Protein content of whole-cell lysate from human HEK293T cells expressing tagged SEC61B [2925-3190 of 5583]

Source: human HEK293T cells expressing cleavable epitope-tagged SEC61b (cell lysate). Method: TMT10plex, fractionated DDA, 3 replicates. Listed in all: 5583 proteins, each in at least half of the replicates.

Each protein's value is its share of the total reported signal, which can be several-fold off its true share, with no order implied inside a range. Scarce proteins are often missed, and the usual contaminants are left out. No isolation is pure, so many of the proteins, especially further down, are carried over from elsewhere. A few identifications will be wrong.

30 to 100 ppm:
ABAT (4-aminobutyrate aminotransferase, mitochondrial); ABL2 (Tyrosine-protein kinase ABL2); ACOT13 (Acyl-coenzyme A thioesterase 13); ADAM17 (Disintegrin and metalloproteinase domain-containing protein 17); ADD2 (Beta-adducin); ADD3 (Gamma-adducin); ADGRV1 (Adhesion G-protein coupled receptor V1); ADI1 (Acireductone dioxygenase).
AGO3 (Protein argonaute-3); ALG1 (Chitobiosyldiphosphodolichol beta-mannosyltransferase); ANAPC2 (Anaphase-promoting complex subunit 2); ANK2 (Ankyrin-2); ANKRD26 (Ankyrin repeat domain-containing protein 26); AP3M1 (AP-3 complex subunit mu-1); APOL2 (Apolipoprotein L2); ARFGEF1 (Brefeldin A-inhibited guanine nucleotide-exchange protein 1).
ARHGAP5 (Rho GTPase-activating protein 5); ARHGEF18 (Rho guanine nucleotide exchange factor 18); ARL6IP5 (PRA1 family protein 3); ARMC6 (Armadillo repeat-containing protein 6); ASNSD1 (Asparagine synthetase domain-containing protein 1); ATP6V1D (V-type proton ATPase subunit D); ATP7A (Copper-transporting ATPase 1); ATR (Serine/threonine-protein kinase ATR).
B3GAT3 (Galactosylgalactosylxylosylprotein 3-beta-glucuronosyltransferase 3); BCKDHB (2-oxoisovalerate dehydrogenase subunit beta, mitochondrial); BRAF (Serine/threonine-protein kinase B-raf); BRAP (BRCA1-associated protein); BRD7 (Bromodomain-containing protein 7); BUB1B (Mitotic checkpoint serine/threonine-protein kinase BUB1 beta); CACTIN (Splicing factor Cactin); CAMSAP2 (Calmodulin-regulated spectrin-associated protein 2).
CBR3 (Carbonyl reductase [NADPH] 3); CBX8 (Chromobox protein homolog 8); CCDC134 (Coiled-coil domain-containing protein 134); CCNB1 (G2/mitotic-specific cyclin-B1); CCPG1 (Cell cycle progression protein 1); CEP164 (Centrosomal protein of 164 kDa); CFAP97 (Cilia- and flagella-associated protein 97); CGNL1 (Cingulin-like protein 1).
CHAF1B (Chromatin assembly factor 1 subunit B); CHML (Rab proteins geranylgeranyltransferase component A 2); CHMP1A (Charged multivesicular body protein 1a); CHMP6 (Charged multivesicular body protein 6); CHTF18 (Chromosome transmission fidelity protein 18 homolog); CIP2A (Protein CIP2A); CLCN3 (H(+)/Cl(-) exchange transporter 3); CLSPN (Claspin).
CNPY3 (Protein canopy homolog 3); COASY (Bifunctional coenzyme A synthase); CROCC (Rootletin); CTDSPL2 (CTD small phosphatase-like protein 2); CTSL (Procathepsin L); CTTNBP2NL (CTTNBP2 N-terminal-like protein); CUL2 (Cullin-2); D2HGDH (D-2-hydroxyglutarate dehydrogenase, mitochondrial).
DCTN5 (Dynactin subunit 5); DDAH1 (N(G),N(G)-dimethylarginine dimethylaminohydrolase 1); DIABLO (Diablo IAP-binding mitochondrial protein); DLG1 (Disks large homolog 1); DLG3 (Disks large homolog 3); DNAJB6 (DnaJ homolog subfamily B member 6); DNAJC16 (DnaJ homolog subfamily C member 16); DPCD (Protein DPCD).
DR1 (Protein Dr1); EFL1 (Elongation factor-like GTPase 1); EIF2B3 (Translation initiation factor eIF2B subunit gamma); EIF2S2 (Eukaryotic translation initiation factor 2 subunit 2); ERCC2 (General transcription and DNA repair factor IIH helicase subunit XPD); EXOC2 (Exocyst complex component 2); EXOC6B (Exocyst complex component 6B); EXOSC8 (Exosome complex component RRP43).
FAM136A (Protein FAM136A); FARP1 (FERM, ARHGEF and pleckstrin domain-containing protein 1); FAT1 (Protocadherin Fat 1); FBXO30 (F-box only protein 30); FCHO2 (F-BAR domain only protein 2); FDFT1 (Squalene synthase); FECH (Ferrochelatase, mitochondrial); FLII (Protein flightless-1 homolog).
FOXRED1 (FAD-dependent oxidoreductase domain-containing protein 1); FTO (Alpha-ketoglutarate-dependent dioxygenase FTO); GATAD2B (Transcriptional repressor p66-beta); GBA1 (Lysosomal acid glucosylceramidase); GEMIN2 (Gem-associated protein 2); GET4 (Golgi to ER traffic protein 4 homolog); GGA3 (ADP-ribosylation factor-binding protein GGA3); GIPC1 (PDZ domain-containing protein GIPC1).
GPAA1 (GPI-anchor transamidase component GPAA1); GPAT3 (Glycerol-3-phosphate acyltransferase 3); GPD2 (Glycerol-3-phosphate dehydrogenase, mitochondrial); GPR180 (Integral membrane protein GPR180); GSTCD (Glutathione S-transferase C-terminal domain-containing protein); GSTK1 (Glutathione S-transferase kappa 1); GSTM2 (Glutathione S-transferase Mu 2); GSTM3 (Glutathione S-transferase Mu 3).
HDAC6 (Protein deacetylase HDAC6); HEATR6 (HEAT repeat-containing protein 6); HEXIM1 (Protein HEXIM1); HIP1 (Huntingtin-interacting protein 1); HJURP (Holliday junction recognition protein); HLA-DRB1 (HLA class II histocompatibility antigen, DRB1 beta chain); HMBS (Porphobilinogen deaminase); HOOK1 (Protein Hook homolog 1).
IGF1R (Insulin-like growth factor 1 receptor); IPO8 (Importin-8); JADE1 (Protein Jade-1); KAT14 (Cysteine-rich protein 2-binding protein); KATNAL1 (Katanin p60 ATPase-containing subunit A-like 1); KDM2A (Lysine-specific demethylase 2A); KIAA0319L (Dyslexia-associated protein KIAA0319-like protein); KIF3C (Kinesin-like protein KIF3C).
LEMD2 (LEM domain-containing protein 2); LENG8 (Leukocyte receptor cluster member 8); LEO1 (RNA polymerase-associated protein LEO1); LGMN (Legumain); LRRC49 (Leucine-rich repeat-containing protein 49); LSM14A (Protein LSM14 homolog A); LSM8 (U6 snRNA-associated Sm-like protein LSm8); MACO1 (Macoilin).
MAGED4 (Melanoma-associated antigen D4); MAN1B1 (Endoplasmic reticulum mannosyl-oligosaccharide 1,2-alpha-mannosidase); MAP7D3 (MAP7 domain-containing protein 3); MARCHF5 (E3 ubiquitin-protein ligase MARCHF5); MARCKS (Myristoylated alanine-rich C-kinase substrate); MARK2 (Serine/threonine-protein kinase MARK2); MBD1 (Methyl-CpG-binding domain protein 1); MBNL1 (Muscleblind-like protein 1).
MET (Hepatocyte growth factor receptor); METTL5 (rRNA N(6)-adenosine-methyltransferase METTL5); MGAT2 (Alpha-1,6-mannosyl-glycoprotein 2-beta-N-acetylglucosaminyltransferase); MINK1 (Misshapen-like kinase 1); MON2 (Protein MON2 homolog); MORF4L1 (Mortality factor 4-like protein 1); MRM3 (rRNA methyltransferase 3, mitochondrial); MRPL22 (Large ribosomal subunit protein uL22m).
MRPL43 (Large ribosomal subunit protein mL43); MSH3 (DNA mismatch repair protein Msh3); MVD (Diphosphomevalonate decarboxylase); MYO9B (Unconventional myosin-IXb); NDUFA2 (NADH dehydrogenase [ubiquinone] 1 alpha subcomplex subunit 2); NFKB1 (Nuclear factor NF-kappa-B p105 subunit); NGLY1 (Peptide-N(4)-(N-acetyl-beta-glucosaminyl)asparagine amidase); NISCH (Nischarin).
NKAP (NF-kappa-B-activating protein); NMRAL1 (NmrA-like family domain-containing protein 1); NOB1 (RNA-binding protein NOB1); NOP9 (Nucleolar protein 9); NOTCH2 (Neurogenic locus notch homolog protein 2); NPLOC4 (Nuclear protein localization protein 4 homolog); NSD1 (Histone-lysine N-methyltransferase, H3 lysine-36 specific); NT5C2 (Cytosolic purine 5'-nucleotidase).
NTPCR (Cancer-related nucleoside-triphosphatase); NUDCD2 (NudC domain-containing protein 2); NUP160 (Nuclear pore complex protein Nup160); NUP42 (Nucleoporin NUP42); OTUD4 (OTU domain-containing protein 4); PAAF1 (Proteasomal ATPase-associated factor 1); PABPC1L2A (Polyadenylate-binding protein 1-like 2); PACSIN3 (Protein kinase C and casein kinase substrate in neurons protein 3).
PAG1 (Phosphoprotein associated with glycosphingolipid-enriched microdomains 1); PAK2 (Serine/threonine-protein kinase PAK 2); PCYT1B (Choline-phosphate cytidylyltransferase B); PDCD10 (Programmed cell death protein 10); PDCD7 (Programmed cell death protein 7); PDXK (Pyridoxal kinase); PEA15 (Astrocytic phosphoprotein PEA-15); PEX19 (Peroxisomal biogenesis factor 19).
PFDN5 (Prefoldin subunit 5); PHF5A (PHD finger-like domain-containing protein 5A); PHPT1 (14 kDa phosphohistidine phosphatase); PHRF1 (PHD and RING finger domain-containing protein 1); PHYH (Phytanoyl-CoA dioxygenase, peroxisomal); PLCD1 (1-phosphatidylinositol 4,5-bisphosphate phosphodiesterase delta-1); PLCG2 (1-phosphatidylinositol 4,5-bisphosphate phosphodiesterase gamma-2); PLD1 (Phospholipase D1).
PLIN3 (Perilipin-3); PMM2 (Phosphomannomutase 2); POC5 (Centrosomal protein POC5); POLR2E (DNA-directed RNA polymerases I, II, and III subunit RPABC1); PPIL3 (Peptidyl-prolyl cis-trans isomerase-like 3); PPM1F (Protein phosphatase 1F); PPP1R21 (Protein phosphatase 1 regulatory subunit 21); PPP2R2D (Serine/threonine-protein phosphatase 2A 55 kDa regulatory subunit B delta isoform).
PPP3CA (Protein phosphatase 3 catalytic subunit alpha); PRC1 (Protein regulator of cytokinesis 1); PREPL (Prolyl endopeptidase-like); PRKCQ (Protein kinase C theta type); PRMT3 (Protein arginine N-methyltransferase 3); PSME1 (Proteasome activator complex subunit 1); PXDN (Peroxidasin homolog); PYCR3 (Pyrroline-5-carboxylate reductase 3).
QSER1 (Glutamine and serine-rich protein 1); R3HDM1 (R3H domain-containing protein 1); RAB33B (Ras-related protein Rab-33B); RAB34 (Ras-related protein Rab-34); RAB9A (Ras-related protein Rab-9A); RBM33 (RNA-binding protein 33); RDH14 (Retinol dehydrogenase 14); REXO1 (RNA exonuclease 1 homolog).
RINT1 (RAD50-interacting protein 1); RPS29 (Small ribosomal subunit protein uS14); RPUSD2 (Pseudouridylate synthase RPUSD2); RTN2 (Reticulon-2); RWDD1 (RWD domain-containing protein 1); SASS6 (Spindle assembly abnormal protein 6 homolog); SCAMP1 (Secretory carrier-associated membrane protein 1); SCAMP2 (Secretory carrier-associated membrane protein 2).
SCARB1 (Scavenger receptor class B member 1); SCML2 (Sex comb on midleg-like protein 2); SF3B6 (Splicing factor 3B subunit 6); SHMT1 (Serine hydroxymethyltransferase, cytosolic); SHPK (Sedoheptulokinase); SIAE (Sialate O-acetylesterase); SLC25A20 (Mitochondrial carnitine/acylcarnitine carrier protein); SLC37A4 (Glucose-6-phosphate exchanger SLC37A4).
SLC38A10 (Solute carrier family 38 member 10); SMYD3 (Histone-lysine N-methyltransferase SMYD3); SNCA (Alpha-synuclein); SNRPGP15 (Putative small nuclear ribonucleoprotein G-like protein 15); SNX8 (Sorting nexin-8); SPRYD7 (SPRY domain-containing protein 7); SQLE (Squalene monooxygenase); STK3 (Serine/threonine-protein kinase 3).
STK38L (Serine/threonine-protein kinase 38-like); STK4 (Serine/threonine-protein kinase 4); STRN3 (Striatin-3); TBC1D10B (TBC1 domain family member 10B); TBCE (Tubulin-specific chaperone E); TCF20 (Transcription factor 20); TDP2 (Tyrosyl-DNA phosphodiesterase 2); TEDC1 (Tubulin epsilon and delta complex protein 1).
TFIP11 (Tuftelin-interacting protein 11); TFPT (TCF3 fusion partner); TLE3 (Transducin-like enhancer protein 3); TMCO1 (Calcium load-activated calcium channel); TMEM245 (Transmembrane protein 245); TMEM9 (Proton-transporting V-type ATPase complex assembly regulator TMEM9); TMOD2 (Tropomodulin-2); TMSB10 (Thymosin beta-10).
TRIP6 (Thyroid receptor-interacting protein 6); TRMT2A (tRNA (uracil-5-)-methyltransferase homolog A); TRO (Trophinin); TRUB1 (Pseudouridylate synthase TRUB1); TTC7A (Tetratricopeptide repeat protein 7A); TUT7 (Terminal uridylyltransferase 7); UBL4A (Ubiquitin-like protein 4A); UBN2 (Ubinuclein-2).
UBXN7 (UBX domain-containing protein 7); UFSP2 (Ufm1-specific protease 2); UGGT2 (UDP-glucose:glycoprotein glucosyltransferase 2); USP1 (Ubiquitin carboxyl-terminal hydrolase 1); UTP23 (rRNA-processing protein UTP23 homolog); VAMP4 (Vesicle-associated membrane protein 4); VMA21 (Vacuolar ATPase assembly integral membrane protein VMA21); VPS45 (Vacuolar protein sorting-associated protein 45).
VPS72 (Vacuolar protein sorting-associated protein 72 homolog); VTA1 (Vacuolar protein sorting-associated protein VTA1 homolog); WDFY1 (WD repeat and FYVE domain-containing protein 1); WDR26 (WD repeat-containing protein 26); WDR70 (WD repeat-containing protein 70); WDR77 (Methylosome protein WDR77); WFS1 (Wolframin); XRCC1 (DNA repair protein XRCC1).
ZBTB34 (Zinc finger and BTB domain-containing protein 34); ZGPAT (Zinc finger CCCH-type with G patch domain-containing protein).